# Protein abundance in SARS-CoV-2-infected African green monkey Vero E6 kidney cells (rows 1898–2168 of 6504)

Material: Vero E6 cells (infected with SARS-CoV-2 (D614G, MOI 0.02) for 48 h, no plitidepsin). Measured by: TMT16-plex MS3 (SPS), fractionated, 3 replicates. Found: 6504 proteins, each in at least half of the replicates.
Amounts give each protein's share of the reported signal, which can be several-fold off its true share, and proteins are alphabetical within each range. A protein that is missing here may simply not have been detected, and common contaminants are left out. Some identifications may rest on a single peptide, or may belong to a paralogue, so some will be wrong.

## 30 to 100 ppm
ATP-binding cassette sub-family B member 10, mitochondrial (ABCB10)
3-ketoacyl-CoA thiolase, peroxisomal (ACAA1)
Short/branched chain specific acyl-CoA dehydrogenase, mitochondrial (ACADSB)
Disintegrin and metalloproteinase domain-containing protein 10 (ADAM10)
Alpha-adducin (ADD1)
Adhesion G protein-coupled receptor L2 (ADGRL2)
ADP-ribosylhydrolase ARH3 (ADPRS)
Adenylosuccinate lyase (ADSL) from Macaca fascicularis
Axin interactor, dorsalization-associated protein (AIDA)
A-kinase anchor protein 8 (AKAP8)
A-kinase anchor protein 8-like (AKAP8L)
RAC-alpha serine/threonine-protein kinase (AKT1)
Aldehyde dehydrogenase family 3 member A2 (ALDH3A2)
Anaphase-promoting complex subunit 4 (ANAPC4)
ADP-ribosylation factor-like protein 2 (ARL2)
Argininosuccinate lyase (ASL)
V-type proton ATPase subunit D (ATP6V1D)
BRISC and BRCA1-A complex member 2 (BABAM2) from Chlorocebus sabaeus
Branched-chain-amino-acid aminotransferase, mitochondrial (BCAT2)
Ribosome biogenesis protein BMS1 homolog (BMS1)
Serine hydrolase BPHL (BPHL)
Lys-63-specific deubiquitinase BRCC36 (BRCC3) from Callithrix jacchus
Bromodomain-containing protein 2 (BRD2)
Calcium-binding protein 39 (CAB39)
Splicing factor Cactin (CACTIN)
Coiled-coil domain-containing protein 124 (CCDC124)
Coiled-coil domain-containing protein 25 (CCDC25)
Coiled-coil domain-containing protein 50 (CCDC50)
Mitochondrial potassium channel (CCDC51)
Coiled-coil domain-containing protein 6 (CCDC6)
Coiled-coil domain-containing protein 93 (CCDC93)
Cyclin-dependent kinase 13 (CDK13)
Ceramide transfer protein (CERT1)
Citramalyl-CoA lyase, mitochondrial (CLYBL)
Protein CMSS1 (CMSS1)
Cytosolic non-specific dipeptidase (CNDP2) from Pongo abelii
Calponin-3 (CNN3)
Protein canopy homolog 4 (CNPY4)
Conserved oligomeric Golgi complex subunit 5 (COG5)
Collagen alpha-1(XVIII) chain (COL18A1)
Collagen alpha-1(IV) chain (COL4A1)
Cleavage and polyadenylation specificity factor subunit 7 (CPSF7)
Cysteine-rich protein 2 (CRIP2)
Adapter molecule crk (CRK)
Cartilage-associated protein (CRTAP)
Casein kinase II subunit beta (CSNK2B)
C-terminal-binding protein 1 (CTBP1)
Cullin-4B (CUL4B)
Homeobox protein cut-like 1 (CUX1)
CXXC motif containing zinc binding protein (CZIB)
DDB1- and CUL4-associated factor 7 (DCAF7)
m7GpppX diphosphatase (DCPS)
dCTP pyrophosphatase 1 (DCTPP1)
Probable ATP-dependent RNA helicase DDX10 (DDX10)
Density-regulated protein (DENR)
Disco-interacting protein 2 homolog B (DIP2B)
DmX-like protein 2 (DMXL2)
DnaJ homolog subfamily C member 2 (DNAJC2) from Macaca fascicularis
DnaJ homolog subfamily C member 5 (DNAJC5)
Dedicator of cytokinesis protein 6 (DOCK6)
Translation initiation factor eIF2B subunit alpha (EIF2B1) from Macaca fascicularis
Translation initiation factor eIF2B subunit gamma (EIF2B3) from Macaca fascicularis
Translation initiation factor eIF2B subunit epsilon (EIF2B5)
Eukaryotic initiation factor 4A-II (EIF4A2)
Endoplasmic reticulum membrane protein complex subunit 7 (EMC7)
Echinoderm microtubule-associated protein-like 3 (EML3)
Protein enabled homolog (ENAH)
Protein 4.1 (EPB41)
Ectopic P granules protein 5 homolog (EPG5)
Epiplakin (EPPK1)
General transcription and DNA repair factor IIH helicase/translocase subunit XPB (ERCC3) from Macaca fascicularis
Electron transfer flavoprotein-ubiquinone oxidoreductase, mitochondrial (ETFDH) from Pongo abelii
Exocyst complex component 1 (EXOC1)
Exocyst complex component 3 (EXOC3)
Exocyst complex component 6B (EXOC6B)
Exocyst complex component 8 (EXOC8)
Exosome complex component RRP41 (EXOSC4)
Exosome complex component RRP42 (EXOSC7)
FAS-associated factor 1 (FAF1)
Constitutive coactivator of PPAR-gamma-like protein 2 (FAM120C)
Protein FAM83H (FAM83H)
Fibronectin type III domain-containing protein 3B (FNDC3B)
Forkhead box protein K1 (FOXK1)
Protein furry homolog-like (FRYL)
Ferritin heavy chain (FTH1)
N-acetylgalactosamine kinase (GALK2)
Polypeptide N-acetylgalactosaminyltransferase 2 (GALNT2)
Gigaxonin (GAN)
Glutamyl-tRNA(Gln) amidotransferase subunit B, mitochondrial (GATB)
Glycerophosphodiester phosphodiesterase 1 (GDE1)
ARF GTPase-activating protein GIT1 (GIT1)
Gephyrin (GPHN)
Histone H2A type 3 (H2AC25/H2AC4/H2AC6)
Hydroxyacyl-coenzyme A dehydrogenase, mitochondrial (HADH)
HEAT repeat-containing protein 3 (HEATR3)
Heme oxygenase 1 (HMOX1) from Pongo abelii
3-hydroxyacyl-CoA dehydrogenase type-2 (HSD17B10)
Integrator complex subunit 1 (INTS1)
Integrator complex subunit 11 (INTS11)
Importin-11 (IPO11)
IST1 homolog (IST1)
Histone acetyltransferase KAT7 (KAT7)
Leucine carboxyl methyltransferase 1 (LCMT1)
Inner nuclear membrane protein Man1 (LEMD3)
Lipoma-preferred partner (LPP)
Leucine-rich repeat flightless-interacting protein 1 (LRRFIP1)
Cell growth-regulating nucleolar protein (LYAR)
Mitogen-activated protein kinase kinase kinase kinase 4 (MAP4K4)
MAP kinase-activated protein kinase 2 (MAPKAPK2)
Nucleotidyltransferase MB21D2 (MB21D2)
Methyl-CpG-binding domain protein 2 (MBD2)
Mini-chromosome maintenance complex-binding protein (MCMBP)
Calcium uniporter regulatory subunit MCUb, mitochondrial (MCUB)
Mitochondrial calcium uniporter regulator 1 (MCUR1)
Methyl-CpG-binding protein 2 (MECP2)
Mediator of RNA polymerase II transcription subunit 24 (MED24)
eEF1A lysine and N-terminal methyltransferase (METTL13)
MICAL-like protein 1 (MICALL1)
GATOR2 complex protein MIOS (MIOS)
Protein MIX23 (MIX23)
Large ribosomal subunit protein uL16m (MRPL16)
Large ribosomal subunit protein mL38 (MRPL38)
Large ribosomal subunit protein mL46 (MRPL46)
Large ribosomal subunit protein uL29m (MRPL47)
Large ribosomal subunit protein mL48 (MRPL48)
Small ribosomal subunit protein mS26 (MRPS26)
Small ribosomal subunit protein mS35 (MRPS35)
Small ribosomal subunit protein uS9m (MRPS9)
Translation initiation factor IF-2, mitochondrial (MTIF2)
Unconventional myosin-IXb (MYO9B)
N-acetyl-D-glucosamine kinase (NAGK)
Nucleosome assembly protein 1-like 4 (NAP1L4)
Alpha-soluble NSF attachment protein (NAPA)
ATP-dependent (S)-NAD(P)H-hydrate dehydratase (NAXD) from Pongo abelii
NADH dehydrogenase [ubiquinone] 1 alpha subcomplex subunit 9, mitochondrial (NDUFA9) from Gorilla gorilla
NADH dehydrogenase [ubiquinone] flavoprotein 2, mitochondrial (NDUFV2) from Gorilla gorilla
Negative elongation factor A (NELFA)
Negative elongation factor C/D (NELFCD)
Neudesin (NENF)
Nuclear factor NF-kappa-B p105 subunit (NFKB1)
Nipped-B-like protein (NIPBL)
Notchless protein homolog 1 (NLE1)
Nucleolar complex protein 2 homolog (NOC2L)
Nucleoplasmin-3 (NPM3)
Sterol-4-alpha-carboxylate 3-dehydrogenase, decarboxylating (NSDHL)
Cytosolic purine 5'-nucleotidase (NT5C2)
7-methylguanosine phosphate-specific 5'-nucleotidase (NT5C3B)
NudC domain-containing protein 1 (NUDCD1)
Nucleoporin Nup37 (NUP37)
Nuclear pore glycoprotein p62 (NUP62)
Nuclear pore complex protein Nup85 (NUP85)
Nuclear transport factor 2 (NUTF2)
Protein O-GlcNAcase (OGA)
Oxysterol-binding protein-related protein 10 (OSBPL10)
Oxysterol-binding protein-related protein 9 (OSBPL9)
Osteoclast-stimulating factor 1 (OSTF1)
Ubiquitin thioesterase OTUB2 (OTUB2)
Oxidation resistance protein 1 (OXR1)
Polyadenylate-binding protein-interacting protein 1 (PAIP1)
Protein mono-ADP-ribosyltransferase PARP4 (PARP4)
Poly(rC)-binding protein 2 (PCBP2)
Choline-phosphate cytidylyltransferase A (PCYT1A)
Pyruvate dehydrogenase protein X component, mitochondrial (PDHX)
Protein disulfide-isomerase A5 (PDIA5)
PDZ and LIM domain protein 5 (PDLIM5)
Pyruvate dehydrogenase phosphatase regulatory subunit, mitochondrial (PDPR)
Glycerol-3-phosphate phosphatase (PGP)
PHD finger-like domain-containing protein 5A (PHF5A)
PH-interacting protein (PHIP)
Phosphatidylinositol 4-kinase type 2-alpha (PI4K2A)
GPI-anchor transamidase component PIGT (PIGT)
Peroxisomal sarcosine oxidase (PIPOX)
Serine/threonine-protein kinase N2 (PKN2)
1-phosphatidylinositol 4,5-bisphosphate phosphodiesterase delta-3 (PLCD3)
Pleckstrin homology domain-containing family A member 7 (PLEKHA7)
Mitochondrial-processing peptidase subunit beta (PMPCB) from Pongo abelii
DNA polymerase alpha catalytic subunit (POLA1)
Polymerase delta-interacting protein 2 (POLDIP2)
DNA-directed RNA polymerases I and III subunit RPAC1 (POLR1C)
Ribonucleases P/MRP protein subunit POP1 (POP1)
Peptidyl-prolyl cis-trans isomerase-like 1 (PPIL1)
Serine/threonine-protein phosphatase PP1-beta catalytic subunit (PPP1CB)
RelA-associated inhibitor (PPP1R13L)
Protein phosphatase 1 regulatory subunit 21 (PPP1R21)
Protein phosphatase 1 regulatory subunit 7 (PPP1R7)
Neurabin-1 (PPP1R9A)
Serine/threonine-protein phosphatase 2A 56 kDa regulatory subunit epsilon isoform (PPP2R5E)
Protein phosphatase 3 catalytic subunit alpha (PPP3CA)
5'-AMP-activated protein kinase catalytic subunit alpha-1 (PRKAA1)
Interferon-inducible double-stranded RNA-dependent protein kinase activator A (PRKRA)
Proteasome subunit beta type-10 (PSMB10)
Tyrosine-protein phosphatase non-receptor type 6 (PTPN6)
Ras-related protein Rab-18 (RAB18)
Double-strand-break repair protein rad21 homolog (RAD21)
Ras association domain-containing protein 8 (RASSF8)
Histone-binding protein RBBP4 (RBBP4)
RNA-binding protein 10 (RBM10)
Probable RNA-binding protein 19 (RBM19)
RNA-binding protein 33 (RBM33)
Protein RER1 (RER1)
Replication factor C subunit 5 (RFC5)
Chaperone Ric-8A (RIC8A) from Macaca fascicularis
RILP-like protein 1 (RILPL1)
Large ribosomal subunit protein uL13 (RPL13A)
Ras-related protein R-Ras (RRAS)
Remodeling and spacing factor 1 (RSF1)
Retrotransposon-like protein 1 (RTL1)
Reticulon-3 (RTN3)
Protein S100-A2 (S100A2)
Protein SCAF11 (SCAF11)
Succinate dehydrogenase cytochrome b560 subunit, mitochondrial (SDHC)
Protein SEC13 homolog (SEC13)
Protein transport protein Sec24B (SEC24B)
Translocation protein SEC62 (SEC62)
Semaphorin-7A (SEMA7A)
Leukocyte elastase inhibitor (SERPINB1)
Splicing factor 3B subunit 5 (SF3B5)
Serine hydroxymethyltransferase, cytosolic (SHMT1)
Solute carrier family 12 member 7 (SLC12A7)
SWI/SNF-related matrix-associated actin-dependent regulator of chromatin subfamily D member 2 (SMARCD2)
Protein-lysine N-trimethyltransferase SMYD5 (SMYD5)
NHP2-like protein 1 (SNU13)
Superoxide dismutase [Mn], mitochondrial (SOD2) from Macaca fascicularis
Son of sevenless homolog 1 (SOS1)
Sepiapterin reductase (SPR)
Serine/arginine-rich splicing factor 5 (SRSF5)
Serine/threonine-protein kinase 3 (STK3)
STE20/SPS1-related proline-alanine-rich protein kinase (STK39)
Striatin-3 (STRN3)
Syntaxin-3 (STX3)
Syntaxin-4 (STX4)
Synapse-associated protein 1 (SYAP1)
Transcription initiation factor TFIID subunit 7 (TAF7)
Protein TASOR (TASOR)
TBC1 domain family member 5 (TBC1D5)
TBC1 domain family member 8B (TBC1D8B)
Tubulin-specific chaperone A (TBCA)
F-box-like/WD repeat-containing protein TBL1XR1 (TBL1XR1)
Transcription factor A, mitochondrial (TFAM)
Nucleolysin TIAR (TIAL1)
Triokinase/FMN cyclase (TKFC)
Transmembrane 9 superfamily member 3 (TM9SF3)
Transmembrane 9 superfamily member 4 (TM9SF4)
Tensin-1 (TNS1)
E3 ubiquitin-protein ligase TRIM56 (TRIM56)
tRNA (uracil-5-)-methyltransferase homolog A (TRMT2A)
Tumor susceptibility gene 101 protein (TSG101)
Thiosulfate sulfurtransferase (TST)
Tubulin gamma-1 chain (TUBG1)
Ubiquitin-conjugating enzyme E2 Q1 (UBE2Q1)
Ubiquitin-conjugating enzyme E2 S (UBE2S)
Ubiquitin conjugation factor E4 B (UBE4B)
E3 ubiquitin-protein ligase UBR2 (UBR2)
E3 UFM1-protein ligase 1 (UFL1) from Macaca fascicularis
UDP-glucose:glycoprotein glucosyltransferase 2 (UGGT2)
Nucleolar pre-ribosomal-associated protein 1 (URB1)
Ubiquitin carboxyl-terminal hydrolase 15 (USP15)
Ubiquitin carboxyl-terminal hydrolase 34 (USP34)
Vacuolar ATPase assembly integral membrane protein VMA21 (VMA21)
WD repeat and FYVE domain-containing protein 1 (WDFY1)
WD repeat-containing protein 11 (WDR11)
pre-mRNA 3' end processing protein WDR33 (WDR33)
WD repeat-containing protein 48 (WDR48)
Tyrosine--tRNA ligase, cytoplasmic (YARS1)
YTH domain-containing family protein 2 (YTHDF2)
Zinc finger C2HC domain-containing protein 1A (ZC2HC1A)
Zinc finger CCCH domain-containing protein 7A (ZC3H7A)
mRNA decay activator protein ZFP36L2 (ZFP36L2)
Zinc finger protein 280C (ZNF280C)
Zinc finger protein 800 (ZNF800)
Centromere/kinetochore protein zw10 homolog (ZW10)